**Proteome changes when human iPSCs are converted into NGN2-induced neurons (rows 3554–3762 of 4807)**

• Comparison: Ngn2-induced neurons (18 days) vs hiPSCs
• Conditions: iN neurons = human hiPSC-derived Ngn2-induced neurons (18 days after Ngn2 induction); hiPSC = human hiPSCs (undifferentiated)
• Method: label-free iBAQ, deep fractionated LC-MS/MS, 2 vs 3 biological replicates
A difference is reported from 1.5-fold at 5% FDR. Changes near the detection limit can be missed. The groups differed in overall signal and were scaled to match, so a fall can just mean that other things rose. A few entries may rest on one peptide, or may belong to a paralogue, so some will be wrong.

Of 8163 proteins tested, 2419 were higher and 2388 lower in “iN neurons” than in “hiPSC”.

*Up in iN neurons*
gene	protein_name	fold	consistent_replicates	q
NCKAP1	Nck-associated protein 1	2.8x	2/2	0.0004
GNAI2	Guanine nucleotide-binding protein G(i) subunit alpha-2	2.8x	2/2	0.0002
CYB5R3	NADH-cytochrome b5 reductase 3	2.8x	2/2	0.002
PHF2	Lysine-specific demethylase PHF2	2.8x	2/2	0.004
LRP1	Prolow-density lipoprotein receptor-related protein 1	2.8x	2/2	0.0003
DAGLA	Diacylglycerol lipase-alpha	2.8x	2/2	0.04
CAMK1	Calcium/calmodulin-dependent protein kinase type 1	2.8x	2/2	0.02
SNX29	Sorting nexin-29	2.8x	2/2	0.01
C2orf76	UPF0538 protein C2orf76	2.8x	2/2	0.02
EIF2AK3	Eukaryotic translation initiation factor 2-alpha kinase 3	2.8x	2/2	0.03
DECR1	2,4-dienoyl-CoA reductase [(3E)-enoyl-CoA-producing], mitochondrial	2.8x	2/2	0.001
WDR26	WD repeat-containing protein 26	2.8x	2/2	0.005
BORCS6	BLOC-1-related complex subunit 6	2.8x	2/2	0.006
PIK3R1	Phosphatidylinositol 3-kinase regulatory subunit alpha	2.8x	2/2	0.02
RABGGTA	Geranylgeranyl transferase type-2 subunit alpha	2.8x	2/2	0.0006
GUCY1B1	Guanylate cyclase soluble subunit beta-1	2.8x	2/2	0.02
B3GALT6	Beta-1,3-galactosyltransferase 6	2.8x	2/2	0.01
GPHN	Gephyrin	2.8x	2/2	0.002
HSDL2	Hydroxysteroid dehydrogenase-like protein 2	2.8x	2/2	0.001
SLAIN2	SLAIN motif-containing protein 2	2.8x	2/2	0.003
ATG14	Beclin 1-associated autophagy-related key regulator	2.8x	2/2	0.03
PYGM	Glycogen phosphorylase, muscle form	2.8x	2/2	0.03
AP5M1	AP-5 complex subunit mu-1	2.8x	2/2	0.01
ZNF618	Zinc finger protein 618	2.8x	2/2	0.004
SFXN5	Sideroflexin-5	2.8x	2/2	0.009
VIPAS39	Spermatogenesis-defective protein 39 homolog	2.8x	2/2	0.008
PLBD2	Putative phospholipase B-like 2	2.8x	2/2	0.005
XPNPEP1	Xaa-Pro aminopeptidase 1	2.8x	2/2	0.001
TMSB10	Thymosin beta-10	2.8x	2/2	0.02
VCAM1	Vascular cell adhesion protein 1	2.8x	2/2	0.05
PITRM1	Presequence protease, mitochondrial	2.8x	2/2	0.002
CGRRF1	Cell growth regulator with RING finger domain protein 1	2.8x	2/2	0.04
VPS16	Vacuolar protein sorting-associated protein 16 homolog	2.8x	2/2	0.001
MON2	Protein MON2 homolog	2.8x	2/2	0.009
LIMK1	LIM domain kinase 1	2.7x	2/2	0.02
HEATR5B	HEAT repeat-containing protein 5B	2.7x	2/2	0.003
C7orf25	UPF0415 protein C7orf25	2.7x	2/2	0.03
PPP1R7	Protein phosphatase 1 regulatory subunit 7	2.7x	2/2	0.005
DYNC1LI1	Cytoplasmic dynein 1 light intermediate chain 1	2.7x	2/2	0.0005
FERMT2	Fermitin family homolog 2	2.7x	2/2	0.0003
SEC61A2	Protein transport protein Sec61 subunit alpha isoform 2	2.7x	2/2	0.005
AKAP11	A-kinase anchor protein 11	2.7x	2/2	0.02
EHD1	EH domain-containing protein 1	2.7x	2/2	0.0008
ALDH3A2	Aldehyde dehydrogenase family 3 member A2	2.7x	2/2	0.01
AP1M1	AP-1 complex subunit mu-1	2.7x	2/2	0.001
PHLPP2	PH domain leucine-rich repeat-containing protein phosphatase 2	2.7x	2/2	0.04
TSPYL4	Testis-specific Y-encoded-like protein 4	2.7x	2/2	0.03
HMOX2	Heme oxygenase 2	2.7x	2/2	0.002
ST7	Suppressor of tumorigenicity 7 protein	2.7x	2/2	0.02
KLC4	Kinesin light chain 4	2.7x	2/2	0.002
GFM2	Ribosome-releasing factor 2, mitochondrial	2.7x	2/2	0.006
PDZD8	PDZ domain-containing protein 8	2.7x	2/2	0.01
CALB2	Calretinin	2.7x	2/2	0.03
PTPRG	Receptor-type tyrosine-protein phosphatase gamma	2.7x	2/2	0.004
ZSWIM8	Zinc finger SWIM domain-containing protein 8	2.7x	2/2	0.02
BCL2L13	Bcl-2-like protein 13	2.7x	2/2	0.03
RAB21	Ras-related protein Rab-21	2.7x	2/2	0.02
COL5A2	Collagen alpha-2(V) chain	2.7x	2/2	0.04
MECR	Enoyl-[acyl-carrier-protein] reductase, mitochondrial	2.7x	2/2	0.002
DTD2	D-aminoacyl-tRNA deacylase 2	2.7x	2/2	0.03
MPRIP	Myosin phosphatase Rho-interacting protein	2.7x	2/2	0.01
GNA12	Guanine nucleotide-binding protein subunit alpha-12	2.7x	2/2	0.02
KRAS	GTPase KRas	2.7x	2/2	0.02
SH3GL3	Endophilin-A3	2.7x	2/2	0.01
DBT	Lipoamide acyltransferase component of branched-chain alpha-keto acid dehydrogenase complex, mitochondrial	2.7x	2/2	0.02
SVIP	Small VCP/p97-interacting protein	2.7x	2/2	0.03
SERINC1	Serine incorporator 1	2.7x	2/2	0.03
CCDC149	Coiled-coil domain-containing protein 149	2.7x	2/2	0.04
CRABP2	Cellular retinoic acid-binding protein 2	2.7x	2/2	0.003
HSPA1B	Heat shock 70 kDa protein 1B	2.7x	2/2	0.002
PAK2	Serine/threonine-protein kinase PAK 2	2.7x	2/2	0.0003
FMR1	Fragile X messenger ribonucleoprotein 1	2.7x	2/2	0.003
WASHC2A	WASH complex subunit 2A	2.7x	2/2	0.04
ADD1	Alpha-adducin	2.7x	2/2	0.0007
HSD17B8	(3R)-3-hydroxyacyl-CoA dehydrogenase	2.7x	2/2	0.007
AP3S1	AP-3 complex subunit sigma-1	2.7x	2/2	0.009
TCTN3	Tectonic-3	2.7x	2/2	0.02
MINDY3	Ubiquitin carboxyl-terminal hydrolase MINDY-3	2.7x	2/2	0.03
FAM76B	Protein FAM76B	2.7x	2/2	0.04
TTC19	Tetratricopeptide repeat protein 19, mitochondrial	2.6x	2/2	0.02
PMVK	Phosphomevalonate kinase	2.6x	2/2	0.02
TRMU	Mitochondrial tRNA-specific 2-thiouridylase 1	2.6x	2/2	0.01
KIF2A	Kinesin-like protein KIF2A	2.6x	2/2	0.0004
MIEF1	Mitochondrial dynamics protein MIEF1	2.6x	2/2	0.03
JAM3	Junctional adhesion molecule C	2.6x	2/2	0.02
ETHE1	Persulfide dioxygenase ETHE1, mitochondrial	2.6x	2/2	0.006
COMT	Catechol O-methyltransferase	2.6x	2/2	0.007
FN3KRP	Ketosamine-3-kinase	2.6x	2/2	0.02
MARCHF5	E3 ubiquitin-protein ligase MARCHF5	2.6x	2/2	0.05
ALG13	UDP-N-acetylglucosamine transferase subunit ALG13	2.6x	2/2	0.01
BRAF	Serine/threonine-protein kinase B-raf	2.6x	2/2	0.04
CENPC	Centromere protein C	2.6x	2/2	0.01
PGM1	Phosphoglucomutase-1	2.6x	2/2	0.0009
LCMT1	Leucine carboxyl methyltransferase 1	2.6x	2/2	0.008
RIMS4	Regulating synaptic membrane exocytosis protein 4	2.6x	2/2	0.05
RAB35	Ras-related protein Rab-35	2.6x	2/2	0.002
PPP1R17	Protein phosphatase 1 regulatory subunit 17	2.6x	2/2	0.04
FNIP2	Folliculin-interacting protein 2	2.6x	2/2	0.03
LANCL1	Glutathione S-transferase LANCL1	2.6x	2/2	0.001
ACAD9	Complex I assembly factor ACAD9, mitochondrial	2.6x	2/2	0.0009
RAB2A	Ras-related protein Rab-2A	2.6x	2/2	0.005
LIN7A	Protein lin-7 homolog A	2.6x	2/2	0.003
GOLM2	Protein GOLM2	2.6x	2/2	0.04
FTO	Alpha-ketoglutarate-dependent dioxygenase FTO	2.6x	2/2	0.001

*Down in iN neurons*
gene_name	description	fold	consistent_replicates	q
CNOT2	CCR4-NOT transcription complex subunit 2	2.3x	2/2	0.002
CBR1	Carbonyl reductase [NADPH] 1	2.3x	2/2	0.001
DAG1	Dystroglycan 1	2.3x	2/2	0.001
ESS2	Splicing factor ESS-2 homolog	2.3x	2/2	0.01
KANSL3	KAT8 regulatory NSL complex subunit 3	2.3x	2/2	0.01
ASAP3	Arf-GAP with SH3 domain, ANK repeat and PH domain-containing protein 3	2.3x	2/2	0.05
CPSF1	Cleavage and polyadenylation specificity factor subunit 1	2.3x	2/2	0.001
TLN1	Talin-1	2.3x	2/2	0.0003
EPHA2	Ephrin type-A receptor 2	2.3x	2/2	0.02
RSL1D1	Ribosomal L1 domain-containing protein 1	2.3x	2/2	0.001
XPO5	Exportin-5	2.3x	2/2	0.001
CDC40	Pre-mRNA-processing factor 17	2.3x	2/2	0.009
EIF2S1	Eukaryotic translation initiation factor 2 subunit 1	2.3x	2/2	0.002
RCC1	Regulator of chromosome condensation	2.3x	2/2	0.002
RPP38	Ribonuclease P protein subunit p38	2.3x	2/2	0.02
RUVBL1	RuvB-like 1	2.3x	2/2	0.0009
PTRH2	Peptidyl-tRNA hydrolase 2, mitochondrial	2.3x	2/2	0.005
NUP43	Nucleoporin Nup43	2.3x	2/2	0.01
CASP2	Caspase-2	2.3x	2/2	0.04
RPS2	Small ribosomal subunit protein uS5	2.3x	2/2	0.004
SRSF1	Serine/arginine-rich splicing factor 1	2.3x	2/2	0.001
RPP30	Ribonuclease P protein subunit p30	2.3x	2/2	0.007
KDM1A	Lysine-specific histone demethylase 1A	2.3x	2/2	0.001
TNPO3	Transportin-3	2.3x	2/2	0.001
RPL19	Large ribosomal subunit protein eL19	2.3x	2/2	0.007
ALDH18A1	Delta-1-pyrroline-5-carboxylate synthase	2.3x	2/2	0.002
FIP1L1	Pre-mRNA 3'-end-processing factor FIP1	2.3x	2/2	0.005
ATP5F1D	ATP synthase F(1) complex subunit delta, mitochondrial	2.3x	2/2	0.01
KARS1	Lysine--tRNA ligase	2.3x	2/2	0.001
HSPBP1	Hsp70-binding protein 1	2.2x	2/2	0.003
SCPEP1	Retinoid-inducible serine carboxypeptidase	2.2x	2/2	0.01
MAN2A1	Alpha-mannosidase 2	2.2x	2/2	0.005
RBM8A	RNA-binding protein 8A	2.2x	2/2	0.005
ALG8	Dolichyl pyrophosphate Glc1Man9GlcNAc2 alpha-1,3-glucosyltransferase	2.2x	2/2	0.01
PDCD10	Programmed cell death protein 10	2.2x	2/2	0.02
SIN3A	Paired amphipathic helix protein Sin3a	2.2x	2/2	0.001
CDC37	Hsp90 co-chaperone Cdc37	2.2x	2/2	0.0006
HSPD1	60 kDa heat shock protein, mitochondrial	2.2x	2/2	0.006
ABCF2	ATP-binding cassette sub-family F member 2	2.2x	2/2	0.003
ARAF	Serine/threonine-protein kinase A-Raf	2.2x	2/2	0.02
KHSRP	Far upstream element-binding protein 2	2.2x	2/2	0.0007
QKI	KH domain-containing RNA-binding protein QKI	2.2x	2/2	0.001
LDHA	L-lactate dehydrogenase A chain	2.2x	2/2	0.02
MRM3	rRNA methyltransferase 3, mitochondrial	2.2x	2/2	0.01
FBXO21	F-box only protein 21	2.2x	2/2	0.05
RPS8	Small ribosomal subunit protein eS8	2.2x	2/2	0.001
STK24	Serine/threonine-protein kinase 24	2.2x	2/2	0.007
THOC5	THO complex subunit 5	2.2x	2/2	0.009
QRICH1	Transcriptional regulator QRICH1	2.2x	2/2	0.002
KDM3B	Lysine-specific demethylase 3B	2.2x	2/2	0.003
ABCE1	ATP-binding cassette sub-family E member 1	2.2x	2/2	0.003
AAMDC	Mth938 domain-containing protein	2.2x	2/2	0.02
NOC2L	Nucleolar complex protein 2 homolog	2.2x	2/2	0.0006
SHMT2	Serine hydroxymethyltransferase, mitochondrial	2.2x	2/2	0.003
PDXDC1	Pyridoxal-dependent decarboxylase domain-containing protein 1	2.2x	2/2	0.03
SHPK	Sedoheptulokinase	2.2x	2/2	0.003
RBPJ	Recombining binding protein suppressor of hairless	2.2x	2/2	0.008
PCBP1	Poly(rC)-binding protein 1	2.2x	2/2	0.001
KLHL3	Kelch-like protein 3	2.2x	2/2	0.02
RBBP5	Retinoblastoma-binding protein 5	2.2x	2/2	0.02
GORASP2	Golgi reassembly-stacking protein 2	2.2x	2/2	0.02
ZFYVE21	Zinc finger FYVE domain-containing protein 21	2.2x	2/2	0.02
SUGP1	SURP and G-patch domain-containing protein 1	2.2x	2/2	0.007
RPS11	Small ribosomal subunit protein uS17	2.2x	2/2	0.002
SMN1	Survival motor neuron protein	2.2x	2/2	0.02
AP3S2	AP-3 complex subunit sigma-2	2.2x	2/2	0.01
PPP1R12A	Protein phosphatase 1 regulatory subunit 12A	2.2x	2/2	0.001
BRD4	Bromodomain-containing protein 4	2.2x	2/2	0.006
SKP1	S-phase kinase-associated protein 1	2.2x	2/2	0.002
DNAAF10	Dynein axonemal assembly factor 10	2.2x	2/2	0.008
SETX	Probable helicase senataxin	2.2x	2/2	0.01
MAD2L2	Mitotic spindle assembly checkpoint protein MAD2B	2.2x	2/2	0.008
PSMD5	26S proteasome non-ATPase regulatory subunit 5	2.2x	2/2	0.001
EIF4G1	Eukaryotic translation initiation factor 4 gamma 1	2.2x	2/2	0.0004
BAG3	BAG family molecular chaperone regulator 3	2.2x	2/2	0.02
PRDX4	Peroxiredoxin-4	2.2x	2/2	0.005
INTS3	Integrator complex subunit 3	2.2x	2/2	0.01
SLIRP	SRA stem-loop-interacting RNA-binding protein, mitochondrial	2.2x	2/2	0.003
LRPAP1	Alpha-2-macroglobulin receptor-associated protein	2.2x	2/2	0.004
BAG2	BAG family molecular chaperone regulator 2	2.2x	2/2	0.01
SNRPD2	Small nuclear ribonucleoprotein Sm D2	2.2x	2/2	0.0009
SPTLC1	Serine palmitoyltransferase 1	2.2x	2/2	0.01
NAMPT	Nicotinamide phosphoribosyltransferase	2.2x	2/2	0.002
SF3B5	Splicing factor 3B subunit 5	2.2x	2/2	0.007
RPL28	Large ribosomal subunit protein eL28	2.2x	2/2	0.005
NSL1	Kinetochore-associated protein NSL1 homolog	2.2x	2/2	0.03
ZRANB2	Zinc finger Ran-binding domain-containing protein 2	2.2x	2/2	0.005
CBX5	Chromobox protein homolog 5	2.2x	2/2	0.001
NAA38	N-alpha-acetyltransferase 38, NatC auxiliary subunit	2.2x	2/2	0.01
GCC2	GRIP and coiled-coil domain-containing protein 2	2.2x	2/2	0.02
TRIR	Telomerase RNA component interacting RNase	2.2x	2/2	0.002
HTATIP2	Protein HTATIP2	2.2x	2/2	0.02
CTNNA1	Catenin alpha-1	2.2x	2/2	0.0006
RLIG1	RNA ligase 1	2.2x	2/2	0.03
NMD3	60S ribosomal export protein NMD3	2.2x	2/2	0.002
BRAT1	Integrator complex assembly factor BRAT1	2.2x	2/2	0.002
PPFIBP1	Liprin-beta-1	2.2x	2/2	0.009
HDAC1	Histone deacetylase 1	2.2x	2/2	0.01
UBTF	Nucleolar transcription factor 1	2.2x	2/2	0.001
ZNF622	Cytoplasmic 60S subunit biogenesis factor ZNF622	2.2x	2/2	0.01
FDPS	Farnesyl pyrophosphate synthase	2.2x	2/2	0.001
PAAF1	Proteasomal ATPase-associated factor 1	2.2x	2/2	0.02
INTS15	Integrator complex subunit 15	2.2x	2/2	0.02
ESYT1	Extended synaptotagmin-1	2.2x	2/2	0.0005
GOSR1	Golgi SNAP receptor complex member 1	2.2x	2/2	0.02